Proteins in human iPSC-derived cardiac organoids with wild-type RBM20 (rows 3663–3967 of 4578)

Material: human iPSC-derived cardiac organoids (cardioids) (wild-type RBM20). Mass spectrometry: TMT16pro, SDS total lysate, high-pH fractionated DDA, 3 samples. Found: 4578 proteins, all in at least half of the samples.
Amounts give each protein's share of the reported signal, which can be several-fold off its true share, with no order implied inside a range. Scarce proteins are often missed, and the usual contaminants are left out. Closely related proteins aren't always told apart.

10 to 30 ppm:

| gene | accession | protein name |
| --- | --- | --- |
| A1CF | Q9NQ94 | APOBEC1 complementation factor |
| AADAC | P22760 | Arylacetamide deacetylase |
| ABCB8 | Q9NUT2 | Mitochondrial potassium channel ATP-binding subunit |
| ACTA1 | P68133 | Actin, alpha skeletal muscle |
| ADAM11 | O75078 | Disintegrin and metalloproteinase domain-containing protein 11 |
| ADGRL3 | Q9HAR2 | Adhesion G protein-coupled receptor L3 |
| AK4 | P27144 | Adenylate kinase 4, mitochondrial |
| AKAP9 | Q99996 | A-kinase anchor protein 9 |
| ALG14 | Q96F25 | UDP-N-acetylglucosamine transferase subunit ALG14 |
| ALG6 | Q9Y672 | Dolichyl pyrophosphate Man9GlcNAc2 alpha-1,3-glucosyltransferase |
| ANKRD17 | O75179 | Ankyrin repeat domain-containing protein 17 |
| ARAF | P10398 | Serine/threonine-protein kinase A-Raf |
| ARHGAP26 | Q9UNA1 | Rho GTPase-activating protein 26 |
| ARHGAP42 | A6NI28 | Rho GTPase-activating protein 42 |
| ARL6IP4 | Q66PJ3 | ADP-ribosylation factor-like protein 6-interacting protein 4 |
| ARSK | Q6UWY0 | Arylsulfatase K |
| ASCC1 | Q8N9N2 | Activating signal cointegrator 1 complex subunit 1 |
| ATG16L1 | Q676U5 | Autophagy-related protein 16-1 |
| ATL1 | Q8WXF7 | Atlastin-1 |
| ATP11B | Q9Y2G3 | Phospholipid-transporting ATPase IF |
| B3GNT9 | Q6UX72 | UDP-GlcNAc:betaGal beta-1,3-N-acetylglucosaminyltransferase 9 |
| B4GAT1 | O43505 | Beta-1,4-glucuronyltransferase 1 |
| BABAM2 | Q9NXR7 | BRISC and BRCA1-A complex member 2 |
| BAIAP2 | Q9UQB8 | BAR/IMD domain-containing adapter protein 2 |
| BAIAP2L1 | Q9UHR4 | BAR/IMD domain-containing adapter protein 2-like 1 |
| BCR | P11274 | Breakpoint cluster region protein |
| BET1 | O15155 | BET1 homolog |
| BNIP1 | Q12981 | Vesicle transport protein SEC20 |
| BOK | Q9UMX3 | Bcl-2-related ovarian killer protein |
| BUD13 | Q9BRD0 | BUD13 homolog |
| C3 | P01024 | Complement C3 |
| C8orf33 | Q9H7E9 | UPF0488 protein C8orf33 |
| CA4 | P22748 | Carbonic anhydrase 4 |
| CACHD1 | Q5VU97 | VWFA and cache domain-containing protein 1 |
| CAMK2B | Q13554 | Calcium/calmodulin-dependent protein kinase type II subunit beta |
| CAST | P20810 | Calpastatin |
| CAV2 | P51636 | Caveolin-2 |
| CAVIN2 | O95810 | Caveolae-associated protein 2 |
| CCDC80 | Q76M96 | Coiled-coil domain-containing protein 80 |
| CCM2 | Q9BSQ5 | Cerebral cavernous malformations 2 protein |
| CCN2 | P29279 | CCN family member 2 |
| CCNYL1 | Q8N7R7 | Cyclin-Y-like protein 1 |
| CD248 | Q9HCU0 | Endosialin |
| CDH5 | P33151 | Cadherin-5 |
| CDK2 | P24941 | Cyclin-dependent kinase 2 |
| CENPB | P07199 | Major centromere autoantigen B |
| CHAF1A | Q13111 | Chromatin assembly factor 1 subunit A |
| CHMP5 | Q9NZZ3 | Charged multivesicular body protein 5 |
| CHST12 | Q9NRB3 | Carbohydrate sulfotransferase 12 |
| CLIP1 | P30622 | CAP-Gly domain-containing linker protein 1 |
| CMBL | Q96DG6 | Carboxymethylenebutenolidase homolog |
| CNPY2 | Q9Y2B0 | Protein canopy homolog 2 |
| COASY | Q13057 | Bifunctional coenzyme A synthase |
| COQ7 | Q99807 | NADPH-dependent 3-demethoxyubiquinone 3-hydroxylase, mitochondrial |
| COX18 | Q8N8Q8 | Cytochrome c oxidase assembly protein COX18, mitochondrial |
| CRLF3 | Q8IUI8 | Cytokine receptor-like factor 3 |
| CTSC | P53634 | Dipeptidyl peptidase 1 |
| CYBB | P04839 | NADPH oxidase 2 |
| CYP2W1 | Q8TAV3 | Cytochrome P450 2W1 |
| DACH1 | Q9UI36 | Dachshund homolog 1 |
| DCAF8 | Q5TAQ9 | DDB1- and CUL4-associated factor 8 |
| DDX10 | Q13206 | Probable ATP-dependent RNA helicase DDX10 |
| DENND5B | Q6ZUT9 | DENN domain-containing protein 5B |
| DNAJA4 | Q8WW22 | DnaJ homolog subfamily A member 4 |
| DNAJC17 | Q9NVM6 | DnaJ homolog subfamily C member 17 |
| DNAJC19 | Q96DA6 | Mitochondrial import inner membrane translocase subunit TIM14 |
| DNMBP | Q6XZF7 | Dynamin-binding protein |
| DTNB | O60941 | Dystrobrevin beta |
| DTX3L | Q8TDB6 | E3 ubiquitin-protein ligase DTX3L |
| ECD | O95905 | Protein ecdysoneless homolog |
| ECSIT | Q9BQ95 | Evolutionarily conserved signaling intermediate in Toll pathway, mitochondrial |
| EDC3 | Q96F86 | Enhancer of mRNA-decapping protein 3 |
| EEF1E1 | O43324 | Eukaryotic translation elongation factor 1 epsilon-1 |
| EGLN1 | Q9GZT9 | Egl nine homolog 1 |
| EIF2B4 | Q9UI10 | Translation initiation factor eIF2B subunit delta |
| EIF2D | P41214 | Eukaryotic translation initiation factor 2D |
| ELOA | Q14241 | Elongin-A |
| EPS15 | P42566 | Epidermal growth factor receptor substrate 15 |
| ERI1 | Q8IV48 | 3'-5' exoribonuclease 1 |
| ESD | P10768 | S-formylglutathione hydrolase |
| ETHE1 | O95571 | Persulfide dioxygenase ETHE1, mitochondrial |
| EVI5 | O60447 | Ecotropic viral integration site 5 protein homolog |
| FAM98B | Q52LJ0 | Protein FAM98B |
| FAS | P25445 | Tumor necrosis factor receptor superfamily member 6 |
| FBLN5 | Q9UBX5 | Fibulin-5 |
| FBN3 | Q75N90 | Fibrillin-3 |
| FCGRT | P55899 | IgG receptor FcRn large subunit p51 |
| FOXK2 | Q01167 | Forkhead box protein K2 |
| GALNT12 | Q8IXK2 | Polypeptide N-acetylgalactosaminyltransferase 12 |
| GBA2 | Q9HCG7 | Non-lysosomal glucosylceramidase |
| GCAT | O75600 | 2-amino-3-ketobutyrate coenzyme A ligase, mitochondrial |
| GIGYF2 | Q6Y7W6 | GRB10-interacting GYF protein 2 |
| GK | P32189 | Glycerol kinase |
| GLE1 | Q53GS7 | mRNA export factor GLE1 |
| GLIPR2 | Q9H4G4 | Golgi-associated plant pathogenesis-related protein 1 |
| GNA12 | Q03113 | Guanine nucleotide-binding protein subunit alpha-12 |
| GOLGA7 | Q7Z5G4 | Golgin subfamily A member 7 |
| GOLT1B | Q9Y3E0 | Vesicle transport protein GOT1B |
| GP2 | P55259 | Pancreatic secretory granule membrane major glycoprotein GP2 |
| GPKOW | Q92917 | G-patch domain and KOW motifs-containing protein |
| GPN1 | Q9HCN4 | GPN-loop GTPase 1 |
| GPR89A | B7ZAQ6 | Golgi pH regulator A |
| GPRASP2 | Q96D09 | G-protein coupled receptor-associated sorting protein 2 |
| GRID1 | Q9ULK0 | Glutamate receptor ionotropic, delta-1 |
| GRIPAP1 | Q4V328 | GRIP1-associated protein 1 |
| GRK2 | P25098 | Beta-adrenergic receptor kinase 1 |
| GSK3A | P49840 | Glycogen synthase kinase-3 alpha |
| GTF2A2 | P52657 | Transcription initiation factor IIA subunit 2 |
| GTF2F1 | P35269 | General transcription factor IIF subunit 1 |
| GTF2F2 | P13984 | General transcription factor IIF subunit 2 |
| HAPLN1 | P10915 | Hyaluronan and proteoglycan link protein 1 |
| HIRA | P54198 | Protein HIRA |
| HKDC1 | Q2TB90 | Hexokinase HKDC1 |
| HMGCR | P04035 | 3-hydroxy-3-methylglutaryl-coenzyme A reductase |
| HOOK1 | Q9UJC3 | Protein Hook homolog 1 |
| HSD17B8 | Q92506 | (3R)-3-hydroxyacyl-CoA dehydrogenase |
| HVCN1 | Q96D96 | Voltage-gated hydrogen channel 1 |
| INPP4B | O15327 | Inositol polyphosphate 4-phosphatase type II |
| INTS14 | Q96SY0 | Integrator complex subunit 14 |
| ISLR | O14498 | Immunoglobulin superfamily containing leucine-rich repeat protein |
| ITFG2 | Q969R8 | KICSTOR complex protein ITFG2 |
| ITM2C | Q9NQX7 | Integral membrane protein 2C |
| IWS1 | Q96ST2 | Protein IWS1 homolog |
| JAK1 | P23458 | Tyrosine-protein kinase JAK1 |
| KBTBD11 | O94819 | Kelch repeat and BTB domain-containing protein 11 |
| KEAP1 | Q14145 | Kelch-like ECH-associated protein 1 |
| KIF11 | P52732 | Kinesin-like protein KIF11 |
| KIF13B | Q9NQT8 | Kinesin-like protein KIF13B |
| KLHL22 | Q53GT1 | Kelch-like protein 22 |
| KLHL41 | O60662 | Kelch-like protein 41 |
| LAMTOR3 | Q9UHA4 | Ragulator complex protein LAMTOR3 |
| LDAF1 | Q96B96 | Lipid droplet assembly factor 1 |
| LMOD2 | Q6P5Q4 | Leiomodin-2 |
| LPCAT4 | Q643R3 | Lysophospholipid acyltransferase LPCAT4 |
| LRATD2 | Q96KN1 | Protein LRATD2 |
| LRP6 | O75581 | Low-density lipoprotein receptor-related protein 6 |
| LRRC10 | Q5BKY1 | Leucine-rich repeat-containing protein 10 |
| MAEA | Q7L5Y9 | E3 ubiquitin-protein transferase MAEA |
| MAP3K4 | Q9Y6R4 | Mitogen-activated protein kinase kinase kinase 4 |
| MARK3 | P27448 | MAP/microtubule affinity-regulating kinase 3 |
| ME3 | Q16798 | NADP-dependent malic enzyme, mitochondrial |
| MED12 | Q93074 | Mediator of RNA polymerase II transcription subunit 12 |
| MED16 | Q9Y2X0 | Mediator of RNA polymerase II transcription subunit 16 |
| MED20 | Q9H944 | Mediator of RNA polymerase II transcription subunit 20 |
| MEF2C | Q06413 | Myocyte-specific enhancer factor 2C |
| METTL16 | Q86W50 | RNA N(6)-adenosine-methyltransferase METTL16 |
| MGA | Q8IWI9 | MAX gene-associated protein |
| MGAT1 | P26572 | Alpha-1,3-mannosyl-glycoprotein 2-beta-N-acetylglucosaminyltransferase |
| MICU2 | Q8IYU8 | Calcium uptake protein 2, mitochondrial |
| MMP15 | P51511 | Matrix metalloproteinase-15 |
| MORF4L2 | Q15014 | Mortality factor 4-like protein 2 |
| MOSPD2 | Q8NHP6 | Motile sperm domain-containing protein 2 |
| MPP1 | Q00013 | 55 kDa erythrocyte membrane protein |
| MRC1 | P22897 | Macrophage mannose receptor 1 |
| MRPL27 | Q9P0M9 | Large ribosomal subunit protein bL27m |
| MRPS14 | O60783 | Small ribosomal subunit protein uS14m |
| MTA3 | Q9BTC8 | Metastasis-associated protein MTA3 |
| MTAP | Q13126 | S-methyl-5'-thioadenosine phosphorylase |
| MTMR9 | Q96QG7 | Myotubularin-related protein 9 |
| MTX2 | O75431 | Metaxin-2 |
| MVK | Q03426 | Mevalonate kinase |
| MYH16 | Q9H6N6 | Putative uncharacterized protein MYH16 |
| MYH8 | P13535 | Myosin-8 |
| MYL12B | O14950 | Myosin regulatory light chain 12B |
| MYL6 | P60660 | Myosin light polypeptide 6 |
| NAA16 | Q6N069 | N-alpha-acetyltransferase 16, NatA auxiliary subunit |
| NBEA | Q8NFP9 | Neurobeachin |
| NDUFA11 | Q86Y39 | NADH dehydrogenase [ubiquinone] 1 alpha subcomplex subunit 11 |
| NDUFA7 | O95182 | NADH dehydrogenase [ubiquinone] 1 alpha subcomplex subunit 7 |
| NF2 | P35240 | Merlin |
| NR2F6 | P10588 | Nuclear receptor subfamily 2 group F member 6 |
| NSD1 | Q96L73 | Histone-lysine N-methyltransferase, H3 lysine-36 specific |
| NSD3 | Q9BZ95 | Histone-lysine N-methyltransferase NSD3 |
| NSMCE1 | Q8WV22 | Non-structural maintenance of chromosomes element 1 homolog |
| NT5E | P21589 | 5'-nucleotidase |
| NTM | Q9P121 | Neurotrimin |
| OCRL | Q01968 | Inositol polyphosphate 5-phosphatase OCRL |
| OPTN | Q96CV9 | Optineurin |
| ORC3 | Q9UBD5 | Origin recognition complex subunit 3 |
| OXSM | Q9NWU1 | 3-oxoacyl-[acyl-carrier-protein] synthase, mitochondrial |
| PAIP1 | Q9H074 | Polyadenylate-binding protein-interacting protein 1 |
| PARD3 | Q8TEW0 | Partitioning defective 3 homolog |
| PBX1 | P40424 | Pre-B-cell leukemia transcription factor 1 |
| PCBP3 | P57721 | Poly(rC)-binding protein 3 |
| PCDHGB4 | Q9UN71 | Protocadherin gamma-B4 |
| PDLIM7 | Q9NR12 | PDZ and LIM domain protein 7 |
| PEF1 | Q9UBV8 | Peflin |
| PEX13 | Q92968 | Peroxisomal membrane protein PEX13 |
| PGAP4 | Q9BRR3 | GPI-N-acetylgalactosamine transferase PGAP4 |
| PHF3 | Q92576 | PHD finger protein 3 |
| PHLDB1 | Q86UU1 | Pleckstrin homology-like domain family B member 1 |
| PHRF1 | Q9P1Y6 | PHD and RING finger domain-containing protein 1 |
| PIGG | Q5H8A4 | GPI ethanolamine phosphate transferase 2, catalytic subunit |
| PIGK | Q92643 | GPI-anchor transamidase |
| PIGN | O95427 | GPI ethanolamine phosphate transferase 1 |
| PKN1 | Q16512 | Serine/threonine-protein kinase N1 |
| PLBD2 | Q8NHP8 | Putative phospholipase B-like 2 |
| PLCD1 | P51178 | 1-phosphatidylinositol 4,5-bisphosphate phosphodiesterase delta-1 |
| POLG | P54098 | DNA polymerase subunit gamma-1 |
| POLR1E | Q9GZS1 | DNA-directed RNA polymerase I subunit RPA49 |
| PPOX | P50336 | Protoporphyrinogen oxidase |
| PRG4 | Q92954 | Proteoglycan 4 |
| PRORP | O15091 | Mitochondrial ribonuclease P catalytic subunit |
| PSMG1 | O95456 | Proteasome assembly chaperone 1 |
| PTPRK | Q15262 | Receptor-type tyrosine-protein phosphatase kappa |
| PWWP2A | Q96N64 | PWWP domain-containing protein 2A |
| PYM1 | Q9BRP8 | Partner of Y14 and mago |
| QKI | Q96PU8 | KH domain-containing RNA-binding protein QKI |
| RAB30 | Q15771 | Ras-related protein Rab-30 |
| RAB9A | P51151 | Ras-related protein Rab-9A |
| RADIL | Q96JH8 | Ras-associating and dilute domain-containing protein |
| RALBP1 | Q15311 | RalA-binding protein 1 |
| RALGAPA1 | Q6GYQ0 | Ral GTPase-activating protein subunit alpha-1 |
| RANBP6 | O60518 | Ran-binding protein 6 |
| RAPGEF2 | Q9Y4G8 | Rap guanine nucleotide exchange factor 2 |
| RBM26 | Q5T8P6 | RNA-binding protein 26 |
| RBMX2 | Q9Y388 | RNA-binding motif protein, X-linked 2 |
| REEP2 | Q9BRK0 | Receptor expression-enhancing protein 2 |
| RELN | P78509 | Reelin |
| RIF1 | Q5UIP0 | Telomere-associated protein RIF1 |
| RIOK3 | O14730 | Serine/threonine-protein kinase RIO3 |
| RNF213 | Q63HN8 | E3 ubiquitin-protein ligase RNF213 |
| RNF31 | Q96EP0 | E3 ubiquitin-protein ligase RNF31 |
| RPRD1A | Q96P16 | Regulation of nuclear pre-mRNA domain-containing protein 1A |
| RPS6KA4 | O75676 | Ribosomal protein S6 kinase alpha-4 |
| RPS6KA5 | O75582 | Ribosomal protein S6 kinase alpha-5 |
| RPS6KB1 | P23443 | Ribosomal protein S6 kinase beta-1 |
| RRAGA | Q7L523 | Ras-related GTP-binding protein A |
| RRM2B | Q7LG56 | Ribonucleoside-diphosphate reductase subunit M2 B |
| SARM1 | Q6SZW1 | NAD(+) hydrolase SARM1 |
| SCN5A | Q14524 | Sodium channel protein type 5 subunit alpha |
| SCO2 | O43819 | Protein SCO2 homolog, mitochondrial |
| SEC11C | Q9BY50 | Signal peptidase complex catalytic subunit SEC11C |
| SELENOH | Q8IZQ5 | Selenoprotein H |
| SEMA4B | Q9NPR2 | Semaphorin-4B |
| SF1 | Q15637 | Splicing factor 1 |
| SH3BGR | P55822 | SH3 domain-binding glutamic acid-rich protein |
| SH3BP4 | Q9P0V3 | SH3 domain-binding protein 4 |
| SIDT2 | Q8NBJ9 | SID1 transmembrane family member 2 |
| SIPA1L2 | Q9P2F8 | Signal-induced proliferation-associated 1-like protein 2 |
| SLC2A13 | Q96QE2 | Proton myo-inositol cotransporter |
| SLC30A1 | Q9Y6M5 | Proton-coupled zinc antiporter SLC30A1 |
| SLC37A4 | O43826 | Glucose-6-phosphate exchanger SLC37A4 |
| SLC39A11 | Q8N1S5 | Zinc transporter ZIP11 |
| SLCO2A1 | Q92959 | Solute carrier organic anion transporter family member 2A1 |
| SLCO3A1 | Q9UIG8 | Solute carrier organic anion transporter family member 3A1 |
| SMARCAD1 | Q9H4L7 | SWI/SNF-related matrix-associated actin-dependent regulator of chromatin subfamily A containing DEAD/H box 1 |
| SMARCD2 | Q92925 | SWI/SNF-related matrix-associated actin-dependent regulator of chromatin subfamily D member 2 |
| SMC6 | Q96SB8 | Structural maintenance of chromosomes protein 6 |
| SMOC1 | Q9H4F8 | SPARC-related modular calcium-binding protein 1 |
| SMTN | P53814 | Smoothelin |
| SNX12 | Q9UMY4 | Sorting nexin-12 |
| SP4 | Q02446 | Transcription factor Sp4 |
| SPATA20 | Q8TB22 | Spermatogenesis-associated protein 20 |
| SPINT1 | O43278 | Kunitz-type protease inhibitor 1 |
| SPINT2 | O43291 | Kunitz-type protease inhibitor 2 |
| SRCAP | Q6ZRS2 | Helicase SRCAP |
| ST14 | Q9Y5Y6 | Suppressor of tumorigenicity 14 protein |
| STRN3 | Q13033 | Striatin-3 |
| STRN4 | Q9NRL3 | Striatin-4 |
| TARBP2 | Q15633 | RISC-loading complex subunit TARBP2 |
| TBC1D10B | Q4KMP7 | TBC1 domain family member 10B |
| TBL1XR1 | Q9BZK7 | F-box-like/WD repeat-containing protein TBL1XR1 |
| TCEA3 | O75764 | Transcription elongation factor A protein 3 |
| TCTN3 | Q6NUS6 | Tectonic-3 |
| TDP2 | O95551 | Tyrosyl-DNA phosphodiesterase 2 |
| TFPI2 | P48307 | Tissue factor pathway inhibitor 2 |
| TLL1 | O43897 | Tolloid-like protein 1 |
| TMEM143 | Q96AN5 | Transmembrane protein 143 |
| TMEM259 | Q4ZIN3 | Membralin |
| TMEM260 | Q9NX78 | Protein O-mannosyl-transferase TMEM260 |
| TMTC2 | Q8N394 | Protein O-mannosyl-transferase TMTC2 |
| TPD52L2 | O43399 | Tumor protein D54 |
| TRAF2 | Q12933 | TNF receptor-associated factor 2 |
| TRAM2 | Q15035 | Translocating chain-associated membrane protein 2 |
| TRAPPC13 | A5PLN9 | Trafficking protein particle complex subunit 13 |
| TRIM16 | O95361 | Tripartite motif-containing protein 16 |
| TRIM32 | Q13049 | E3 ubiquitin-protein ligase TRIM32 |
| TRIM33 | Q9UPN9 | E3 ubiquitin-protein ligase TRIM33 |
| TSC22D2 | O75157 | TSC22 domain family protein 2 |
| TSPAN14 | Q8NG11 | Tetraspanin-14 |
| TSPAN4 | O14817 | Tetraspanin-4 |
| TUBB8 | Q3ZCM7 | Tubulin beta-8 chain |
| TUT4 | Q5TAX3 | Terminal uridylyltransferase 4 |
| UBE3C | Q15386 | Ubiquitin-protein ligase E3C |
| UGT2A3 | Q6UWM9 | UDP-glucuronosyltransferase 2A3 |
| UNC13C | Q8NB66 | Protein unc-13 homolog C |
| UTP25 | Q68CQ4 | U3 small nucleolar RNA-associated protein 25 homolog |
| VEZF1 | Q14119 | Vascular endothelial zinc finger 1 |
| VPS26A | O75436 | Vacuolar protein sorting-associated protein 26A |
| VPS26C | O14972 | Vacuolar protein sorting-associated protein 26C |
| VPS52 | Q8N1B4 | Vacuolar protein sorting-associated protein 52 homolog |
| WASL | O00401 | Actin nucleation-promoting factor WASL |
| WDFY1 | Q8IWB7 | WD repeat and FYVE domain-containing protein 1 |
| XPR1 | Q9UBH6 | Solute carrier family 53 member 1 |
| XYLT2 | Q9H1B5 | Xylosyltransferase 2 |
| YIF1A | O95070 | Protein YIF1A |
| YTHDC2 | Q9H6S0 | 3'-5' RNA helicase YTHDC2 |
| ZC3HC1 | Q86WB0 | Zinc finger C3HC-type protein 1 |
| ZCCHC8 | Q6NZY4 | Zinc finger CCHC domain-containing protein 8 |
| ZFTRAF1 | P0DTL6 | Zinc finger TRAF-type-containing protein 1 |
| ZFYVE21 | Q9BQ24 | Zinc finger FYVE domain-containing protein 21 |
| ZNF292 | O60281 | Zinc finger protein 292 |
| ZNF48 | Q96MX3 | Zinc finger protein 48 |
| ZNF92 | Q03936 | Zinc finger protein 92 |